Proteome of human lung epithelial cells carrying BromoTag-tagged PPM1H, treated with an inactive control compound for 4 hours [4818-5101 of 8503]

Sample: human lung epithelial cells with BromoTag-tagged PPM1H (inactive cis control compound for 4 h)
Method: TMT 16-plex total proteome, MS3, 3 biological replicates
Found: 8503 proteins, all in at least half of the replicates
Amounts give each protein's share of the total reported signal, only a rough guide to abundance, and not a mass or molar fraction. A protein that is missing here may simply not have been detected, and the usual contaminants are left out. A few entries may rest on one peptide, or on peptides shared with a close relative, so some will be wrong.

SHARPIN [Q9H0F6]: 14 ppm; ZBTB7B [O15156]: 14 ppm; CEBPZOS [A8MTT3]: 14 ppm; PRR15 [Q8IV56]: 14 ppm; DOHH [Q9BU89]: 13 ppm; HID1 [Q8IV36]: 13 ppm; MPHOSPH6 [Q99547]: 13 ppm; GDPD1 [Q8N9F7]: 13 ppm; SEMA3C [Q99985]: 13 ppm; TANGO6 [Q9C0B7]: 13 ppm; HNF4A [P41235]: 13 ppm; ANKS4B [Q8N8V4]: 13 ppm.
ANAPC2 [Q9UJX6]: 13 ppm; GABPB1 [Q06547]: 13 ppm; NOL3 [O60936]: 13 ppm; PNISR [Q8TF01]: 13 ppm; F8 [P00451]: 13 ppm; POGLUT3 [Q7Z4H8]: 13 ppm; TMEM223 [A0PJW6]: 13 ppm; STBD1 [O95210]: 13 ppm; PLEKHA7 [Q6IQ23]: 13 ppm; MLST8 [Q9BVC4]: 13 ppm; HDDC3 [Q8N4P3]: 13 ppm; ACYP2 [P14621]: 13 ppm.
RAB5IF [Q9BUV8]: 13 ppm; STX16 [O14662]: 13 ppm; GSE1 [Q14687]: 13 ppm; LCN2 [P80188]: 13 ppm; ALG12 [Q9BV10]: 13 ppm; STRIP1 [Q5VSL9]: 13 ppm; TOM1L2 [Q6ZVM7]: 13 ppm; ISCA1 [Q9BUE6]: 13 ppm; EAF1 [Q96JC9]: 13 ppm; RBKS [Q9H477]: 13 ppm; IBA57 [Q5T440]: 13 ppm; CNNM4 [Q6P4Q7]: 13 ppm.
SIRT2 [Q8IXJ6]: 13 ppm; CCND3 [P30281]: 13 ppm; TRPT1 [Q86TN4]: 13 ppm; TBC1D24 [Q9ULP9]: 13 ppm; SPIN1 [Q9Y657]: 13 ppm; TTF2 [Q9UNY4]: 13 ppm; PCIF1 [Q9H4Z3]: 13 ppm; RMI2 [Q96E14]: 13 ppm; IBTK [Q9P2D0]: 13 ppm; HEATR5B [Q9P2D3]: 13 ppm; CXCL5 [P42830]: 13 ppm; ATF7IP [Q6VMQ6]: 13 ppm.
UBR1 [Q8IWV7]: 13 ppm; POP5 [Q969H6]: 13 ppm; RBM5 [P52756]: 13 ppm; SELENOF [O60613]: 13 ppm; PTP4A1 [Q93096]: 13 ppm; R3HCC1 [Q9Y3T6]: 13 ppm; ARL6IP6 [Q8N6S5]: 13 ppm; RNASEH1 [O60930]: 13 ppm; RABL3 [Q5HYI8]: 13 ppm; ATM [Q13315]: 13 ppm; SLC45A4 [Q5BKX6]: 13 ppm; TMEM87A [Q8NBN3]: 13 ppm.
CPEB4 [Q17RY0]: 13 ppm; EZH2 [Q15910]: 13 ppm; GCNT3 [O95395]: 13 ppm; CRABP1 [P29762]: 13 ppm; HIRA [P54198]: 13 ppm; TMEM237 [Q96Q45]: 13 ppm; MAP4K4 [O95819]: 13 ppm; CASC3 [O15234]: 13 ppm; SUZ12 [Q15022]: 13 ppm; TMBIM6 [P55061]: 13 ppm; NDUFV3 [P56181]: 13 ppm; TLE1 [Q04724]: 13 ppm.
B4GAT1 [O43505]: 13 ppm; CORO7 [P57737]: 13 ppm; NR2F6 [P10588]: 13 ppm; PTS [Q03393]: 13 ppm; CASP2 [P42575]: 13 ppm; FARP1 [Q9Y4F1]: 13 ppm; MEST [Q5EB52]: 13 ppm; TGFBR2 [P37173]: 13 ppm; IFT74 [Q96LB3]: 13 ppm; TLK2 [Q86UE8]: 13 ppm; COMMD5 [Q9GZQ3]: 13 ppm; MCRIP2 [Q9BUT9]: 13 ppm.
MALT1 [Q9UDY8]: 13 ppm; MTMR1 [Q13613]: 13 ppm; MANBAL [Q9NQG1]: 13 ppm; CC2D1B [Q5T0F9]: 13 ppm; SGK1 [O00141]: 13 ppm; PPP1R11 [O60927]: 13 ppm; KHNYN [O15037]: 13 ppm; PCYT2 [Q99447]: 13 ppm; CNOT4 [O95628]: 13 ppm; ERCC4 [Q92889]: 13 ppm; SDE2 [Q6IQ49]: 13 ppm; USP40 [Q9NVE5]: 13 ppm.
SPPL2A [Q8TCT8]: 13 ppm; FASTKD1 [Q53R41]: 13 ppm; ZMIZ1 [Q9ULJ6]: 13 ppm; CFAP36 [Q96G28]: 13 ppm; BPTF [Q12830]: 13 ppm; R3HDM1 [Q15032]: 13 ppm; VANGL1 [Q8TAA9]: 13 ppm; TNFRSF1A [P19438]: 13 ppm; ARHGEF16 [Q5VV41]: 13 ppm; STXBP4 [Q6ZWJ1]: 13 ppm; PCTP [Q9UKL6]: 13 ppm; ATF7 [P17544]: 13 ppm.
AMFR [Q9UKV5]: 13 ppm; CCNT2 [O60583]: 13 ppm; PIGG [Q5H8A4]: 13 ppm; ARID4B [Q4LE39]: 13 ppm; MORC2 [Q9Y6X9]: 13 ppm; F8A1 [P23610]: 13 ppm; MZT2B [Q6NZ67]: 13 ppm; GJA1 [P17302]: 13 ppm; TMEM41A [Q96HV5]: 13 ppm; CXorf38 [Q8TB03]: 13 ppm; TCP11L1 [Q9NUJ3]: 13 ppm; AP4E1 [Q9UPM8]: 13 ppm.
PNPLA8 [Q9NP80]: 13 ppm; EHHADH [Q08426]: 13 ppm; THEM4 [Q5T1C6]: 13 ppm; PRIM2 [P49643]: 13 ppm; ZNF277 [Q9NRM2]: 13 ppm; ACTR5 [Q9H9F9]: 13 ppm; PARP14 [Q460N5]: 13 ppm; MED17 [Q9NVC6]: 13 ppm; GSKIP [Q9P0R6]: 13 ppm; LRP11 [Q86VZ4]: 13 ppm; CDC42BPA [Q5VT25]: 12 ppm; NUDT11 [Q96G61]: 12 ppm.
PPP4R3B [Q5MIZ7]: 12 ppm; PPP2R5A [Q15172]: 12 ppm; TBC1D22A [Q8WUA7]: 12 ppm; MAPKAPK3 [Q16644]: 12 ppm; GPRIN3 [Q6ZVF9]: 12 ppm; CRTC3 [Q6UUV7]: 12 ppm; FRYL [O94915]: 12 ppm; CD320 [Q9NPF0]: 12 ppm; C2CD5 [Q86YS7]: 12 ppm; INTS14 [Q96SY0]: 12 ppm; FBXO3 [Q9UK99]: 12 ppm; FARP2 [O94887]: 12 ppm.
GPRC5C [Q9NQ84]: 12 ppm; IFT81 [Q8WYA0]: 12 ppm; SHANK2 [Q9UPX8]: 12 ppm; TMOD2 [Q9NZR1]: 12 ppm; NF2 [P35240]: 12 ppm; FAM210A [Q96ND0]: 12 ppm; TYW3 [Q6IPR3]: 12 ppm; RASSF2 [P50749]: 12 ppm; KDM5C [P41229]: 12 ppm; HSPB8 [Q9UJY1]: 12 ppm; BRD1 [O95696]: 12 ppm; GTF2A2 [P52657]: 12 ppm.
QSER1 [Q2KHR3]: 12 ppm; NFYB [P25208]: 12 ppm; MLLT1 [Q03111]: 12 ppm; UBAP1 [Q9NZ09]: 12 ppm; RSRC2 [Q7L4I2]: 12 ppm; WIPF1 [O43516]: 12 ppm; CDC20 [Q12834]: 12 ppm; ACTR1B [P42025]: 12 ppm; SPAST [Q9UBP0]: 12 ppm; SLC39A6 [Q13433]: 12 ppm; PEX5 [P50542]: 12 ppm; SDR39U1 [Q9NRG7]: 12 ppm.
BRK1 [Q8WUW1]: 12 ppm; TAF6 [P49848]: 12 ppm; SLC25A19 [Q9HC21]: 12 ppm; THAP11 [Q96EK4]: 12 ppm; CTBS [Q01459]: 12 ppm; CENPE [Q02224]: 12 ppm; INCENP [Q9NQS7]: 12 ppm; COX16 [Q9P0S2]: 12 ppm; FBXL20 [Q96IG2]: 12 ppm; LAMTOR5 [O43504]: 12 ppm; POLR1D [P0DPB6]: 12 ppm; FUCA1 [P04066]: 12 ppm.
IRX4 [P78413]: 12 ppm; DHRS7B [Q6IAN0]: 12 ppm; OPTN [Q96CV9]: 12 ppm; RAD1 [O60671]: 12 ppm; COL18A1 [P39060]: 12 ppm; PEX19 [P40855]: 12 ppm; KIAA1143 [Q96AT1]: 12 ppm; ARMH3 [Q5T2E6]: 12 ppm; DEGS1 [O15121]: 12 ppm; RPS6KA4 [O75676]: 12 ppm; MAOA [P21397]: 12 ppm; ZMYND8 [Q9ULU4]: 12 ppm.
OR2W5P [A6NFC9]: 12 ppm; CEP85 [Q6P2H3]: 12 ppm; SLC30A5 [Q8TAD4]: 12 ppm; APPL2 [Q8NEU8]: 12 ppm; TMEM160 [Q9NX00]: 12 ppm; EMP3 [P54852]: 12 ppm; ABHD4 [Q8TB40]: 12 ppm; ZNF148 [Q9UQR1]: 12 ppm; TBC1D13 [Q9NVG8]: 12 ppm; TAF12 [Q16514]: 12 ppm; MTR [Q99707]: 12 ppm; FYCO1 [Q9BQS8]: 12 ppm.
BDH2 [Q9BUT1]: 12 ppm; CREG1 [O75629]: 12 ppm; TSEN54 [Q7Z6J9]: 12 ppm; SRGAP2 [O75044]: 12 ppm; CSTF2T [Q9H0L4]: 12 ppm; PSMG3 [Q9BT73]: 12 ppm; MTMR10 [Q9NXD2]: 12 ppm; ELF3 [P78545]: 12 ppm; SDF2 [Q99470]: 12 ppm; SNX8 [Q9Y5X2]: 12 ppm; PSMG4 [Q5JS54]: 12 ppm; ARL2BP [Q9Y2Y0]: 12 ppm.
INTS8 [Q75QN2]: 12 ppm; PHLDB2 [Q86SQ0]: 12 ppm; INTS6 [Q9UL03]: 12 ppm; RIOK1 [Q9BRS2]: 12 ppm; FBXO28 [Q9NVF7]: 12 ppm; PHYH [O14832]: 12 ppm; LRRC8A [Q8IWT6]: 12 ppm; WFS1 [O76024]: 12 ppm; ANKRD52 [Q8NB46]: 12 ppm; MT-ND5 [P03915]: 12 ppm; PFKFB3 [Q16875]: 12 ppm; TTC17 [Q96AE7]: 12 ppm.
CARNMT1 [Q8N4J0]: 12 ppm; POLA1 [P09884]: 12 ppm; ATXN7L3B [Q96GX2]: 12 ppm; MSRA [Q9UJ68]: 12 ppm; MUL1 [Q969V5]: 12 ppm; OSGEPL1 [Q9H4B0]: 12 ppm; LAGE3 [Q14657]: 12 ppm; STXBP1 [P61764]: 12 ppm; TDRKH [Q9Y2W6]: 12 ppm; GPATCH1 [Q9BRR8]: 12 ppm; GLT8D1 [Q68CQ7]: 12 ppm; MAP3K2 [Q9Y2U5]: 12 ppm.
XYLB [O75191]: 12 ppm; METTL26 [Q96S19]: 12 ppm; ACOX3 [O15254]: 12 ppm; ERCC1 [P07992]: 12 ppm; EXOG [Q9Y2C4]: 12 ppm; AGPAT3 [Q9NRZ7]: 12 ppm; PPP1R13L [Q8WUF5]: 12 ppm; TRIM65 [Q6PJ69]: 12 ppm; CKAP2 [Q8WWK9]: 12 ppm; CDR2L [Q86X02]: 12 ppm; GNA14 [O95837]: 12 ppm; LSM3 [P62310]: 12 ppm.
ZNF668 [Q96K58]: 12 ppm; SMC5 [Q8IY18]: 12 ppm; OAS1 [P00973]: 12 ppm; USP48 [Q86UV5]: 12 ppm; WDR83 [Q9BRX9]: 12 ppm; WDR6 [Q9NNW5]: 12 ppm; SEMA4B [Q9NPR2]: 12 ppm; CBL [P22681]: 12 ppm; POGK [Q9P215]: 12 ppm; FOSL2 [P15408]: 12 ppm; RCCD1 [A6NED2]: 12 ppm; NRF1 [Q16656]: 12 ppm.
BPGM [P07738]: 12 ppm; ZNF143 [P52747]: 12 ppm; PIK3R1 [P27986]: 12 ppm; SMYD2 [Q9NRG4]: 12 ppm; PHACTR4 [Q8IZ21]: 12 ppm; CDCA8 [Q53HL2]: 12 ppm; ADAM17 [P78536]: 12 ppm; POMT2 [Q9UKY4]: 12 ppm; MTHFSD [Q2M296]: 12 ppm; SLC35A3 [Q9Y2D2]: 12 ppm; MLF2 [Q15773]: 12 ppm; DPCD [Q9BVM2]: 12 ppm.
CPEB2 [Q7Z5Q1]: 12 ppm; CRYZL1 [O95825]: 12 ppm; NEMP1 [O14524]: 12 ppm; IFT22 [Q9H7X7]: 12 ppm; PRR12 [Q9ULL5]: 12 ppm; GRAMD1B [Q3KR37]: 12 ppm; UPRT [Q96BW1]: 12 ppm; ZMYND11 [Q15326]: 12 ppm.